# Decr1 2,4-dienoyl-CoA reductase [(3E)-enoyl-CoA-producing], mitochondrial in Mus musculus (entries 1 to 251 of 502)

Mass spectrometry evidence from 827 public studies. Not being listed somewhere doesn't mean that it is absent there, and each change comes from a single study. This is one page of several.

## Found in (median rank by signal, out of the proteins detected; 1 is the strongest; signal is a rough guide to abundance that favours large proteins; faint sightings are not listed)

- adipose tissue  no. 53 of 6500 (1 study)
- brown adipose tissue  no. 60 of 3800 (12 studies, middle half 29 to 72)
- cardiomyocytes  no. 44 of 1600 (4 studies, 6 to 51)
- left ventricle  no. 79 of 4600 (7 studies, 60 to 130)
- right ventricle  no. 82 of 4800 (4 studies, 56 to 140)
- left atrium  no. 100 of 5300 (2 studies, 62 to 150)
- right atrium  no. 120 of 5500 (2 studies, 59 to 170)
- heart  no. 97 of 3300 (40 studies, middle half 73 to 120)
- gonadal adipose tissue  no. 140 of 6400 (1 study)
- gonadal white adipocytes  no. 170 of 7600 (1 study)
- heart infarct border zone  no. 100 of 2900 (1 study)
- heart left ventricle  no. 110 of 2500 (8 studies, middle half 72 to 160)
- muscle-tendon junction  no. 130 of 3400 (1 study)
- hepatocytes  no. 130 of 3600 (6 studies, 58 to 440)
- kidney tubules  no. 180 of 6100 (2 studies, 130 to 220)
- subcutaneous adipose tissue  no. 180 of 6200 (2 studies, 68 to 300)
- subcutaneous white adipose tissue  no. 180 of 6100 (3 studies, 160 to 240)
- primary hepatocytes  no. 180 of 4900 (2 studies, 79 to 270)
- kidney  no. 180 of 4800 (28 studies, middle half 160 to 240)
- small intestine epithelium  no. 170 of 4200 (2 studies, 160 to 190)
- liver  no. 180 of 4300 (100 studies, middle half 140 to 240)
- visceral adipose tissue  no. 220 of 6300 (2 studies, 84 to 360)
- orthotopic ovarian tumor  no. 86 of 930 (1 study)
- diaphragm  no. 230 of 6100 (1 study)
- epididymal white adipose tissue  no. 210 of 4800 (5 studies, 140 to 500)
- kidney (Mus musculus with Mouse kidney parvovirus)  no. 140 of 2100 (1 study)
- kidney cortex  no. 150 of 1700 (2 studies, 140 to 160)
- soleus muscle  no. 210 of 3500 (8 studies, middle half 190 to 240)
- hepatoma cells  no. 360 of 8600 (1 study)
- thoracic aorta  no. 260 of 4400 (2 studies, 150 to 370)
- mini-oocytes  no. 320 of 6000 (1 study)
- type II pneumocytes  no. 170 of 1600 (1 study)
- skeletal muscle fibers  no. 180 of 1700 (2 studies, 130 to 220)
- aorta  no. 240 of 2800 (6 studies, 150 to 420)
- skeletal muscle  no. 260 of 3200 (17 studies, middle half 190 to 320)
- intestinal epithelial cells  no. 400 of 7300 (1 study)
- CGR8 cells  no. 360 of 6000 (1 study)
- ovary  no. 400 of 6900 (2 studies, 350 to 440)
- kidney glomerulus  no. 470 of 8800 (1 study)
- tibialis anterior muscle  no. 220 of 1900 (4 studies, 170 to 270)
- aortic root  no. 250 of 2400 (1 study)
- reprogrammed hepatocytes  no. 320 of 3800 (1 study)
- stomach  no. 450 of 7700 (3 studies, 400 to 610)
- gastrocnemius muscle  no. 250 of 2300 (8 studies, middle half 210 to 310)
- triceps brachii muscle  no. 240 of 2000 (1 study)
- large intestine  no. 460 of 7300 (1 study)
- muscle  no. 320 of 3500 (3 studies, 210 to 360)
- extensor digitorum longus muscle  no. 320 of 3400 (2 studies, 280 to 360)
- glomeruli  no. 560 of 9700 (1 study)
- colon epithelial cells  no. 440 of 5800 (4 studies, 260 to 790)
- jejunum  no. 390 of 4500 (4 studies, 220 to 580)
- small intestine  no. 460 of 6000 (2 studies, 440 to 470)
- brain endothelial cells  no. 330 of 3100 (7 studies, 200 to 510)
- quadriceps muscle  no. 340 of 3100 (3 studies, 220 to 360)
- colon epithelium (Mus musculus with Citrobacter rodentium)  no. 490 of 6300 (1 study)
- cardiac outflow tract  no. 480 of 6200 (1 study)
- astrocytes  no. 510 of 6800 (2 studies, 120 to 890)
- glomerulus  no. 420 of 4200 (5 studies, 130 to 610)
- hematopoietic stem cells  no. 460 of 4900 (2 studies, 260 to 660)
- submandibular gland  no. 410 of 3900 (1 study)
- Y1 cells  no. 390 of 3400 (1 study)
- pancreatic epithelial cells  no. 510 of 5400 (1 study)
- superior mesenteric artery  no. 350 of 2400 (1 study)
- circle of Willis  no. 460 of 4000 (1 study)
- gastric epithelial cells  no. 490 of 4400 (1 study)
- dorsal root ganglion  no. 680 of 7900 (3 studies, 560 to 1000)
- splenic red pulp macrophages  no. 610 of 6400 (1 study)
- aortic arch  no. 320 of 1700 (3 studies, 140 to 680)
- peritoneal mast cells  no. 540 of 4700 (1 study)
- sperm  no. 520 of 4200 (3 studies, 430 to 670)
- heart endothelial cells  no. 230 of 820 (1 study)
- tenocytes  no. 650 of 6200 (1 study)
- lung  no. 590 of 5000 (21 studies, middle half 380 to 950)
- carotid artery  no. 140 of 300 (1 study)
- liver-recruited macrophages  no. 570 of 4600 (1 study)
- lung fibroblasts  no. 730 of 7100 (1 study)
- pancreas  no. 730 of 7000 (3 studies, 470 to 1700)
- intestine  no. 680 of 6000 (4 studies, 79 to 720)
- microglia  no. 690 of 6000 (9 studies, middle half 530 to 990)
- pancreatic islets  no. 710 of 5700 (6 studies, 430 to 1200)
- C2C12 myotubes  no. 570 of 3700 (4 studies, 380 to 920)
- neuroblastoma tumor  no. 860 of 8200 (2 studies, 820 to 900)
- colon enterocytes  no. 370 of 1500 (1 study)
- colon absorptive progenitor cells  no. 390 of 1600 (1 study)
- proximal colon  no. 760 of 5900 (1 study)
- thymus  no. 880 of 7800 (3 studies, 300 to 2200)
- lung endothelial cells  no. 300 of 900 (1 study)
- tendon  no. 540 of 3000 (2 studies, 160 to 930)
- marginal zone B cells  no. 710 of 4900 (1 study)
- splenic marginal zone B cells  no. 710 of 4900 (1 study)
- distal colon  no. 800 of 6000 (1 study)
- cecum  no. 680 of 4200 (1 study)
- colon crypt stem cells  no. 420 of 1600 (1 study)
- B16 cells  no. 790 of 5600 (1 study)
- cortical cultures  no. 690 of 4200 (1 study)
- cortical thymic epithelial cells  no. 580 of 2900 (1 study)
- C2C12 cells  no. 830 of 6100 (2 studies, 800 to 870)
- mesangial cells  no. 630 of 3500 (1 study)
- spinal cord stem cell cultures  no. 760 of 4900 (1 study)
- mammary xenograft tumor (Homo sapiens with Mus musculus)  no. 980 of 8100 (1 study)
- flexor digitorum brevis muscle  no. 450 of 1700 (1 study)
- 3T3-L1 adipocytes  no. 610 of 3000 (1 study)
- peritoneal macrophages  no. 930 of 6800 (1 study)
- sublingual gland  no. 700 of 3900 (1 study)
- ileum  no. 710 of 3800 (2 studies, 510 to 920)
- urine  no. 520 of 2000 (1 study)
- sciatic nerve  no. 860 of 5500 (6 studies, 630 to 1100)
- trachea  no. 420 of 1300 (1 study)
- pulmonary artery smooth muscle cells  no. 570 of 2200 (1 study)
- colon  no. 710 of 3400 (11 studies, middle half 620 to 770)
- hippocampal neurons  no. 1100 of 7300 (2 studies, 780 to 1300)
- fetal liver HSPCs  no. 760 of 3800 (1 study)
- ileum (Mus musculus with Schistosoma mansoni)  no. 410 of 1100 (1 study)
- forebrain  no. 850 of 4700 (2 studies, 470 to 1200)
- cortical cultures (Mus musculus with Human alphaherpesvirus 1)  no. 800 of 4100 (1 study)
- skeletal muscle endothelial cells  no. 360 of 810 (1 study)
- frontal cortex  no. 830 of 4200 (3 studies, 790 to 1400)
- calvarial osteoblasts  no. 880 of 4800 (1 study)
- back skin  no. 770 of 3600 (1 study)
- bone marrow  no. 870 of 4400 (4 studies, 730 to 1400)
- pericytes  no. 930 of 5000 (1 study)
- kidney abscess (Mus musculus with Staphylococcus aureus)  no. 600 of 2100 (1 study)
- granulosa cells  no. 750 of 3200 (1 study)
- cortical GFP-negative cells  no. 840 of 3900 (2 studies, 820 to 860)
- cortex  no. 780 of 3400 (4 studies, 450 to 1500)
- MEF cells  no. 960 of 5100 (1 study)
- pelvis  no. 1100 of 6100 (1 study)
- nucleus pulposus  no. 880 of 4300 (1 study)
- intestinal organoids  no. 920 of 4600 (3 studies, 770 to 1000)
- periodontal ligament  no. 300 of 500 (1 study)
- Hepa 1-6 cells  no. 1100 of 6100 (2 studies, 1000 to 1100)
- rectus femoris muscle  no. 710 of 2700 (1 study)
- prostate  no. 770 of 3100 (2 studies, 570 to 960)
- macrophages  no. 1100 of 5500 (2 studies, 580 to 1500)
- back skin dermis  no. 630 of 1900 (1 study)
- colon secretory progenitor cells  no. 490 of 1100 (1 study)
- spleen  no. 1200 of 6600 (11 studies, middle half 870 to 1400)
- mIMCD-3 cells  no. 1000 of 5100 (2 studies, 900 to 1200)
- alveolar type 2 cells  no. 900 of 3700 (1 study)
- cerebellum  no. 990 of 4500 (10 studies, middle half 790 to 1100)
- MIN6 cells  no. 1100 of 5600 (2 studies, 1100 to 1200)
- lacrimal gland  no. 560 of 1500 (1 study)
- testis  no. 1100 of 5200 (9 studies, middle half 740 to 1400)
- inhibitory forebrain neurons  no. 920 of 3800 (1 study)
- spinal cord macrophages  no. 1400 of 8400 (1 study)
- abscess interface (Mus musculus with Staphylococcus aureus)  no. 710 of 2200 (1 study)
- cultured microglia  no. 1300 of 7000 (1 study)
- skin  no. 780 of 2600 (4 studies, 750 to 1100)
- femur  no. 930 of 3700 (2 studies, 400 to 1500)
- blood progenitor cells  no. 1400 of 8300 (1 study)
- olfactory bulb  no. 930 of 3600 (3 studies, 740 to 1400)
- podocytes  no. 1100 of 5500 (2 studies, 580 to 1700)
- colon tuft cells  no. 440 of 830 (1 study)
- activated splenocytes  no. 1100 of 5000 (1 study)
- brainstem  no. 900 of 3300 (1 study)
- iKras PDAC cells  no. 1100 of 5100 (1 study)
- blood basophils  no. 950 of 3700 (1 study)
- hypothalamus  no. 980 of 3900 (9 studies, middle half 850 to 1400)
- cancer-associated fibroblasts  no. 1200 of 5500 (1 study)
- calvaria  no. 1100 of 4600 (1 study)
- preosteoclasts  no. 1200 of 5600 (1 study)
- spinal cord neural stem cells  no. 1200 of 5400 (1 study)
- natural killer cells  no. 1100 of 4600 (2 studies, 790 to 1400)
- primary myoblasts  no. 1100 of 5000 (2 studies, 1100 to 1200)
- forearm bone  no. 1300 of 6400 (1 study)
- midbrain  no. 1200 of 5100 (1 study)
- peripheral nerve  no. 880 of 2900 (1 study)
- bone marrow-derived macrophages  no. 1200 of 5100 (11 studies, middle half 970 to 1500)
- suprachiasmatic nucleus  no. 630 of 1500 (1 study)
- embryo head  no. 1400 of 7400 (1 study)
- CD4+ T cells  no. 1400 of 7100 (7 studies, 1100 to 2000)
- cecal submucosal edema  no. 760 of 2100 (1 study)
- spermatocytes  no. 1400 of 7000 (1 study)
- preMegE bone marrow progenitors  no. 1100 of 4200 (1 study)
- Paneth cells  no. 1200 of 4600 (1 study)
- liver endothelial cells  no. 1100 of 4100 (1 study)
- leukemia stem cells  no. 1300 of 6100 (2 studies, 1200 to 1500)
- embryonic fibroblasts  no. 1300 of 5700 (24 studies, middle half 960 to 2000)
- cerebral microvessels  no. 820 of 2300 (1 study)
- nucleus accumbens  no. 1000 of 3500 (2 studies, 950 to 1100)
- glomerular endothelial cells  no. 1100 of 4000 (1 study)
- preCFU-E bone marrow progenitors  no. 1200 of 4400 (1 study)
- lens  no. 960 of 3100 (2 studies, 950 to 970)
- Paneth cells (Mus musculus with Salmonella enterica)  no. 1200 of 4600 (1 study)
- AML12 cells  no. 1100 of 4100 (3 studies, 1000 to 1300)
- spinal cord  no. 1000 of 3300 (5 studies, 650 to 1100)
- muscle stem cells  no. 1300 of 5900 (2 studies, 280 to 2400)
- striatum  no. 1300 of 5100 (9 studies, middle half 970 to 1700)
- paw skin  no. 1500 of 6900 (2 studies)
- brain  no. 1300 of 5000 (41 studies, middle half 950 to 1600)
- lung tumor  no. 1300 of 5000 (2 studies, 890 to 1700)
- colonic mucus  no. 700 of 1500 (1 study)
- fibroblasts  no. 1400 of 6400 (2 studies, 1100 to 1800)
- dorsal root ganglion macrophages  no. 780 of 1900 (1 study)
- lung adenocarcinoma cells  no. 1400 of 5500 (1 study)
- kidney medullary cells  no. 1200 of 4200 (1 study)
- ear dermis  no. 810 of 2000 (1 study)
- feces (microbial community with Mus musculus)  no. 500 of 750 (1 study)
- retinal progenitor cells  no. 1300 of 4700 (1 study)
- neural retina  no. 1500 of 6200 (2 studies, 1400 to 1500)
- cerebral cortex  no. 1300 of 5000 (13 studies, middle half 1200 to 2000)
- hippocampus  no. 1200 of 4300 (40 studies, middle half 1000 to 1800)
- hematopoietic progenitor cells  no. 1500 of 6600 (1 study)
- Hoxb8-derived macrophages  no. 1400 of 5100 (2 studies, 1100 to 1600)
- cortical astrocytes  no. 1200 of 3900 (2 studies, 640 to 1700)
- pancreatic cancer cells  no. 1600 of 7100 (1 study)
- bone marrow-derived dendritic cells  no. 1000 of 2900 (2 studies, 820 to 1200)
- Neuro-2a cells  no. 1400 of 5200 (4 studies, 670 to 1700)
- forepaw  no. 1100 of 3500 (1 study)
- gonadal white adipose tissue  no. 630 of 1000 (1 study)
- hippocampal slice culture  no. 830 of 1800 (1 study)
- thalamus  no. 1900 of 8800 (1 study)
- bEnd.3 cells  no. 1400 of 5300 (2 studies, 1400 to 1500)
- lymph node fibroblastic reticular cells  no. 1000 of 2800 (1 study)
- bone marrow-derived dendritic cells (Mus musculus with Murine coronavirus)  no. 1000 of 2600 (1 study)
- NCU10K cells  no. 1200 of 3600 (1 study)
- mast cells  no. 1600 of 6600 (1 study)
- full-grown oocytes  no. 1300 of 4200 (1 study)
- cochlea  no. 740 of 1300 (1 study)
- retina  no. 1400 of 4400 (13 studies, middle half 1200 to 1600)
- colon (Mus musculus with Citrobacter rodentium)  no. 1400 of 4700 (1 study)
- reticulocytes  no. 940 of 2000 (1 study)
- anterior presomitic mesoderm  no. 1800 of 7500 (1 study)
- neural stem cells  no. 1400 of 4000 (3 studies, 730 to 2400)
- alveolar macrophages  no. 1400 of 4000 (1 study)
- T cells  no. 1700 of 6100 (3 studies, 1200 to 2500)
- pluripotent stem cells  no. 1800 of 7000 (1 study)
- corpus callosum  no. 1600 of 5100 (2 studies, 1200 to 2000)
- peritoneal exudate cells  no. 1500 of 4700 (1 study)
- LLC cells  no. 1600 of 5500 (1 study)
- MH22a cells  no. 1800 of 6300 (1 study)
- liver sinusoidal endothelial cells  no. 1800 of 6500 (1 study)
- bone marrow neutrophils  no. 1400 of 3700 (2 studies, 1200 to 1600)
- skin fibroblasts  no. 1700 of 5400 (1 study)
- somites  no. 2000 of 7500 (1 study)
- Hoxb8 progenitor cells  no. 1600 of 4800 (1 study)
- NIH-3T3 cells  no. 1600 of 4900 (7 studies, 1100 to 3300)
- intestinal crypts  no. 1400 of 3800 (2 studies, 490 to 2400)
- renal proximal tubule cells  no. 1100 of 2000 (1 study)
- spleen B cells  no. 1800 of 5900 (2 studies)
- B cells  no. 1900 of 6000 (3 studies, 1700 to 2500)
- NSC-34 cells  no. 1900 of 6300 (1 study)
- activated B cells  no. 2200 of 7800 (2 studies, 2000 to 2300)
- cardiac endothelial cells  no. 1100 of 2100 (1 study)
- Ba/F3 cells  no. 1800 of 5300 (2 studies, 1500 to 2100)
- Hoxb8-FL cells  no. 1300 of 2600 (1 study)
- lymph node T cells  no. 2100 of 7000 (1 study)
- posterior presomitic mesoderm  no. 2200 of 7400 (1 study)
- embryonic cerebral cortex  no. 2000 of 6200 (2 studies, 1300 to 2800)
- lung neutrophils  no. 1600 of 4000 (2 studies, 1300 to 2000)
- lineage-negative bone marrow cells  no. 1600 of 4000 (1 study)